**Gtf2f1 (General transcription factor IIF subunit 1) in Rattus norvegicus**

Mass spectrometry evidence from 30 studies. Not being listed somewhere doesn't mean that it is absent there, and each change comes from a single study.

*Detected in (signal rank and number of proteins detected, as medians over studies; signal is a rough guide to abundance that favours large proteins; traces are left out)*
- PC12 cells | #680 of 3600 (3 studies, 600 to 2200)
- cultured neuronal cells | #1100 of 6300 (1 study)
- INS-1 cells | #1400 of 5000 (1 study)
- INS-1E cells | #2500 of 10000 (1 study)
- heart primordium | #2300 of 7200 (1 study)
- cardiomyocytes | #2000 of 4700 (2 studies, 1900 to 2200)
- INS-1 832/13 cells | #1800 of 3200 (1 study)
- astrocytes | #1900 of 3700 (1 study)
- primitive heart tube | #2700 of 7100 (1 study)
- liver | #2500 of 5200 (2 studies, 710 to 4300)
- spermatids | #2400 of 4200 (1 study)
- RCS cells | #2200 of 3400 (1 study)
- submandibular gland | #2600 of 4700 (1 study)
- R28 cells | #2500 of 4200 (1 study)
- spermatocytes | #2800 of 4300 (1 study)
- thymus | #2700 of 3800 (1 study)
- neurointermediate lobe of pituitary | #3700 of 6800 (1 study)
- testis | #3400 of 5600 (1 study)
- spinal cord | #3800 of 6200 (3 studies, 2500 to 4700)
- kidney | #4300 of 7600 (2 studies, 4200 to 4500)
- hippocampus | #4600 of 8500 (2 studies, 4200 to 5000)
- bone marrow mesenchymal stromal cells | #4300 of 7300 (1 study)
- NR8383 cells | #4100 of 6000 (1 study)

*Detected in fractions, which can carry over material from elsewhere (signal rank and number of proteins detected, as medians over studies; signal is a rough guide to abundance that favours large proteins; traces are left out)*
- INS-1E cells, membranes | #1700 of 9300 (1 study)
- INS-1E cells, cytoplasm | #2000 of 6800 (1 study)

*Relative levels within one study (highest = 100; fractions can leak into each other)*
- fractions of INS-1E cells: membranes 100, cytoplasm 82, whole 66, nucleus 35

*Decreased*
- angiotumoroid (tumor cells plus microvascular fragments) vs tumor cell spheroid [angiotumoroids of primary rat breast tumor cells co-cultured with adipose-derived microvascular fragments in low-attachment culture vs spheroids of primary rat breast tumor cells grown in low-attachment culture]: 1.6× (n=4)
- bronchopulmonary dysplasia model with vehicle vs sham [lungs of neonatal rats]: 1.7× (n=6)
- ATG5 knockout vs wild type [rat PC12 cells (total cell lysate)]: 1.6× (n=3)

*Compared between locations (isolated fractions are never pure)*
- nucleus vs total lysate [Rattus norvegicus INS-1E cells]: 2× lower (n=3)